CEP63 co-immunoprecipitation from DMSO-treated human iPSC-derived neural stem cells

Neural stem cells differentiated from human induced pluripotent stem cells were treated with DMSO vehicle and harvested on day 15. Endogenous CEP63 was immunoprecipitated from lysates and compared with beads processed without antibody. CEP63 forms a ring around the proximal end of the parent centriole together with CEP152 and is needed for centriole duplication; its loss causes microcephaly.

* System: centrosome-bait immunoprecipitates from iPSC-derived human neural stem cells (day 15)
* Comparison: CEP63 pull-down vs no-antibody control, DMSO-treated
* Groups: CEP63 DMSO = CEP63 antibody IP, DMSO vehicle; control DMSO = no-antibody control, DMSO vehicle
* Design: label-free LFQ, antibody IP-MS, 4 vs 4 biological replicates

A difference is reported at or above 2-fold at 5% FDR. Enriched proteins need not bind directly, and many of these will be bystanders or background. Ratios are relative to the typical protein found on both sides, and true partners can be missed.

Of 538 proteins tested, 137 were enriched.

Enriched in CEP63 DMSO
* G3BP2 Ras GTPase-activating protein-binding protein 2 [Q9UN86]	35x, 4/4 agree
* FXR1 RNA-binding protein FXR1 [P51114]	31x, 4/4 agree
* IGF2BP3 Insulin-like growth factor 2 mRNA-binding protein 3 [O00425]	29x, 4/4 agree
* YBX1 Y-box-binding protein 1 [P67809]	27x, 4/4 agree
* SNRNP200 U5 small nuclear ribonucleoprotein 200 kDa helicase [O75643]	17x, 4/4 agree
* CAPRIN1 Caprin-1 [Q14444]	15x, 4/4 agree
* HNRNPA3 Heterogeneous nuclear ribonucleoprotein A3 [P51991]	14x, 4/4 agree
* PABPC1/PABPC3 Polyadenylate-binding protein 1 [P11940]	13x, 4/4 agree
* RPL3 Large ribosomal subunit protein uL3 [P39023]	13x, 4/4 agree
* DDX6 Probable ATP-dependent RNA helicase DDX6 [P26196]	12x, 4/4 agree
* LUZP1 Leucine zipper protein 1 [Q86V48]	12x, 4/4 agree
* IGF2BP1 Insulin-like growth factor 2 mRNA-binding protein 1 [Q9NZI8]	11x, 4/4 agree
* EIF4A3 Eukaryotic initiation factor 4A-III [P38919]	10x, 4/4 agree
* RBMX RNA-binding motif protein, X chromosome [P38159]	10x, 4/4 agree
* RPL15 Large ribosomal subunit protein eL15 [P61313]	10x, 4/4 agree
* HNRNPL Heterogeneous nuclear ribonucleoprotein L [P14866]	9.5x, 4/4 agree
* DHX9 ATP-dependent RNA helicase A [Q08211]	9.2x, 4/4 agree
* HNRNPR Heterogeneous nuclear ribonucleoprotein R [O43390]	9.1x, 4/4 agree
* RUVBL2 RuvB-like 2 [Q9Y230]	8.8x, 4/4 agree
* H1-10 Histone H1.10 [Q92522]	8x, 4/4 agree
* RPL23A Large ribosomal subunit protein uL23 [P62750]	7.8x, 4/4 agree
* RPL4 Large ribosomal subunit protein uL4 [P36578]	7.6x, 4/4 agree
* RPL28 Large ribosomal subunit protein eL28 [P46779]	7.5x, 4/4 agree
* RPL8 Large ribosomal subunit protein uL2 [P62917]	7.4x, 4/4 agree
* ERH Enhancer of rudimentary homolog [P84090]	7.4x, 4/4 agree
* ILF2 Interleukin enhancer-binding factor 2 [Q12905]	6.6x, 4/4 agree
* ILF3 Interleukin enhancer-binding factor 3 [Q12906]	6.4x, 4/4 agree
* RPL26 Large ribosomal subunit protein uL24 [P61254]	6.3x, 4/4 agree
* RPS6 Small ribosomal subunit protein eS6 [P62753]	5.9x, 4/4 agree
* RPL18A Large ribosomal subunit protein eL20 [Q02543]	5.9x, 4/4 agree
* RPL10A Large ribosomal subunit protein uL1 [P62906]	5.8x, 4/4 agree
* RPL21 Large ribosomal subunit protein eL21 [P46778]	5.8x, 4/4 agree
* LIN28A Protein lin-28 homolog A [Q9H9Z2]	5.8x, 4/4 agree
* MATR3 Matrin-3 [P43243]	5.6x, 4/4 agree
* RPL7 Large ribosomal subunit protein uL30 [P18124]	5.6x, 4/4 agree
* SYNCRIP Heterogeneous nuclear ribonucleoprotein Q [O60506]	5.6x, 4/4 agree
* H1-5 Histone H1.5 [P16401]	5.5x, 4/4 agree
* RPL6 Large ribosomal subunit protein eL6 [Q02878]	5.5x, 4/4 agree
* RPLP2 Large ribosomal subunit protein P2 [P05387]	5.3x, 4/4 agree
* RPL35A Large ribosomal subunit protein eL33 [P18077]	5.2x, 4/4 agree
* RPL18 Large ribosomal subunit protein eL18 [Q07020]	5.2x, 4/4 agree
* EFTUD2 116 kDa U5 small nuclear ribonucleoprotein component [Q15029]	5.2x, 4/4 agree
* NUDT21 Cleavage and polyadenylation specificity factor subunit 5 [O43809]	5.2x, 3/3 agree
* NCL Nucleolin [P19338]	5x, 4/4 agree
* RPL7A Large ribosomal subunit protein eL8 [P62424]	4.9x, 4/4 agree
* RPL13A Large ribosomal subunit protein uL13 [P40429]	4.7x, 4/4 agree
* RPS8 Small ribosomal subunit protein eS8 [P62241]	4.6x, 4/4 agree
* RPL14 Large ribosomal subunit protein eL14 [P50914]	4.6x, 4/4 agree
* RPLP0/RPLP0P6 Large ribosomal subunit protein uL10 [P05388]	4.6x, 4/4 agree
* RPS26/RPS26P11 Small ribosomal subunit protein eS26 [P62854]	4.6x, 3/3 agree
* PRPF8 Pre-mRNA-processing-splicing factor 8 [Q6P2Q9]	4.5x, 4/4 agree
* RPS23 Small ribosomal subunit protein uS12 [P62266]	4.4x, 4/4 agree
* HNRNPC Heterogeneous nuclear ribonucleoproteins C1/C2 [P07910]	4.3x, 4/4 agree
* DDX17 Probable ATP-dependent RNA helicase DDX17 [Q92841]	4.1x, 4/4 agree
* HNRNPF Heterogeneous nuclear ribonucleoprotein F [P52597]	4x, 4/4 agree
* RPL27 Large ribosomal subunit protein eL27 [P61353]	3.8x, 4/4 agree
* RPS12 Small ribosomal subunit protein eS12 [P25398]	3.7x, 4/4 agree
* SF3B2 Splicing factor 3B subunit 2 [Q13435]	3.7x, 4/4 agree
* PPP1CB Serine/threonine-protein phosphatase PP1-beta catalytic subunit [P62140]	3.7x, 4/4 agree
* SNRPD3 Small nuclear ribonucleoprotein Sm D3 [P62318]	3.6x, 4/4 agree
* RPL12 Large ribosomal subunit protein uL11 [P30050]	3.6x, 4/4 agree
* AHNAK Neuroblast differentiation-associated protein AHNAK [Q09666]	3.6x, 3/3 agree
* RPS24 Small ribosomal subunit protein eS24 [P62847]	3.3x, 4/4 agree
* RPL5 Large ribosomal subunit protein uL18 [P46777]	3.1x, 4/4 agree
* RPL27A Large ribosomal subunit protein uL15 [P46776]	3x, 4/4 agree
* HNRNPH1 Heterogeneous nuclear ribonucleoprotein H [P31943]	2.8x, 4/4 agree
* HNRNPA1/HNRNPA1L2 Heterogeneous nuclear ribonucleoprotein A1 [P09651]	2.8x, 4/4 agree
* RPL34 Large ribosomal subunit protein eL34 [P49207]	2.8x, 4/4 agree
* ALYREF THO complex subunit 4 [Q86V81]	2.6x, 4/4 agree
* PTBP1 Polypyrimidine tract-binding protein 1 [P26599]	2.4x, 4/4 agree

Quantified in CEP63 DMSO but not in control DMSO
* TRMT1L tRNA (guanine(27)-N(2))-dimethyltransferase [Q7Z2T5]	4/4 replicates
* CIT Citron Rho-interacting kinase [O14578]	4/4 replicates
* RPL30 Large ribosomal subunit protein eL30 [P62888]	4/4 replicates
* PPM1H Protein phosphatase 1H [Q9ULR3]	4/4 replicates
* PGAM5 Serine/threonine-protein phosphatase PGAM5, mitochondrial [Q96HS1]	4/4 replicates
* H3-3A/H3C1/H3-4/… Histone H3.3 [P84243]	4/4 replicates
* ZCCHC3 Zinc finger CCHC domain-containing protein 3 [Q9NUD5]	4/4 replicates
* CEP63 Centrosomal protein of 63 kDa [Q96MT8]	4/4 replicates
* ZC3H10 Zinc finger CCCH domain-containing protein 10 [Q96K80]	4/4 replicates
* PPP1R10 Serine/threonine-protein phosphatase 1 regulatory subunit 10 [Q96QC0]	4/4 replicates
* HEXIM1 Protein HEXIM1 [O94992]	4/4 replicates
* WDR82 WD repeat-containing protein 82 [Q6UXN9]	4/4 replicates
* IGF2BP2 Insulin-like growth factor 2 mRNA-binding protein 2 [Q9Y6M1]	4/4 replicates
* RPL32 Large ribosomal subunit protein eL32 [P62910]	4/4 replicates
* RPL36 Large ribosomal subunit protein eL36 [Q9Y3U8]	4/4 replicates
* YBX3 Y-box-binding protein 3 [P16989]	4/4 replicates
* TOX4 TOX high mobility group box family member 4 [O94842]	4/4 replicates
* RPL24 Large ribosomal subunit protein eL24 [P83731]	4/4 replicates
* EDC3 Enhancer of mRNA-decapping protein 3 [Q96F86]	4/4 replicates
* ALDH16A1 Aldehyde dehydrogenase family 16 member A1 [Q8IZ83]	4/4 replicates
* YY1 Transcriptional repressor protein YY1 [P25490]	4/4 replicates
* FXR2 RNA-binding protein FXR2 [P51116]	4/4 replicates
* PABPC4 Polyadenylate-binding protein 4 [Q13310]	4/4 replicates
* ZBTB9 Zinc finger and BTB domain-containing protein 9 [Q96C00]	4/4 replicates
* RPL29 Large ribosomal subunit protein eL29 [P47914]	4/4 replicates
* DHX30 ATP-dependent RNA helicase DHX30 [Q7L2E3]	4/4 replicates
* ZNF318 Zinc finger protein 318 [Q5VUA4]	4/4 replicates
* UPF1 Regulator of nonsense transcripts 1 [Q92900]	4/4 replicates
* TRIM71 E3 ubiquitin-protein ligase TRIM71 [Q2Q1W2]	4/4 replicates
* GPHN Gephyrin [Q9NQX3]	4/4 replicates
* LARP1 La-related protein 1 [Q6PKG0]	4/4 replicates
* CDC16 Cell division cycle protein 16 homolog [Q13042]	4/4 replicates
* ELAVL2 ELAV-like protein 2 [Q12926]	4/4 replicates
* MSI1 RNA-binding protein Musashi homolog 1 [O43347]	4/4 replicates
* PPP1CC Serine/threonine-protein phosphatase PP1-gamma catalytic subunit [P36873]	4/4 replicates
* ATXN2L Ataxin-2-like protein [Q8WWM7]	4/4 replicates
* DERA Deoxyribose-phosphate aldolase [Q9Y315]	4/4 replicates
* CDK9 Cyclin-dependent kinase 9 [P50750]	4/4 replicates
* RPL22 Large ribosomal subunit protein eL22 [P35268]	4/4 replicates
* RALY RNA-binding protein Raly [Q9UKM9]	4/4 replicates
* NUFIP2 FMR1-interacting protein NUFIP2 [Q7Z417]	4/4 replicates
* LSM12 Protein LSM12 [Q3MHD2]	4/4 replicates
* KEAP1 Kelch-like ECH-associated protein 1 [Q14145]	4/4 replicates
* RBM8A RNA-binding protein 8A [Q9Y5S9]	4/4 replicates
* FMR1 Fragile X messenger ribonucleoprotein 1 [Q06787]	4/4 replicates
* MOV10 Helicase MOV-10 [Q9HCE1]	4/4 replicates
* STAU2 Double-stranded RNA-binding protein Staufen homolog 2 [Q9NUL3]	4/4 replicates
* FIP1L1 Pre-mRNA 3'-end-processing factor FIP1 [Q6UN15]	4/4 replicates
* SCP2 Sterol carrier protein 2 [P22307]	4/4 replicates
* PSMC3 26S proteasome regulatory subunit 6A [P17980]	4/4 replicates
* PRKRA Interferon-inducible double-stranded RNA-dependent protein kinase activator A [O75569]	4/4 replicates
* CENPF Centromere protein F [P49454]	4/4 replicates
* PRRC2C Protein PRRC2C [Q9Y520]	4/4 replicates
* KIF7 Kinesin-like protein KIF7 [Q2M1P5]	4/4 replicates
* NCBP1 Nuclear cap-binding protein subunit 1 [Q09161]	4/4 replicates
* HNRNPUL1 Heterogeneous nuclear ribonucleoprotein U-like protein 1 [Q9BUJ2]	4/4 replicates
* SRSF3 Serine/arginine-rich splicing factor 3 [P84103]	4/4 replicates
* HDAC2 Histone deacetylase 2 [Q92769]	4/4 replicates
* CARMIL1 F-actin-uncapping protein LRRC16A [Q5VZK9]	4/4 replicates
* CCNT1 Cyclin-T1 [O60563]	4/4 replicates
* PRKAR2A cAMP-dependent protein kinase type II-alpha regulatory subunit [P13861]	4/4 replicates
* TRIM21 E3 ubiquitin-protein ligase TRIM21 [P19474]	4/4 replicates
* DBT Lipoamide acyltransferase component of branched-chain alpha-keto acid dehydrogenase complex, mitochondrial [P11182]	4/4 replicates
* SRPK1 SRSF protein kinase 1 [Q96SB4]	4/4 replicates
* LARP7 La-related protein 7 [Q4G0J3]	4/4 replicates
* KTN1 Kinectin [Q86UP2]	4/4 replicates
* MTREX Exosome RNA helicase MTR4 [P42285]	4/4 replicates

The strongest enrichments are RNA-binding proteins of stress-granule and mRNA-transport complexes (G3BP2, CAPRIN1, FXR1, IGF2BP1-3, YBX1, DDX6) together with many large-subunit ribosomal proteins and linker histones. Ribosomes and abundant ribonucleoproteins commonly co-purify in antibody pull-downs compared against a no-antibody control, so individual hits need independent confirmation.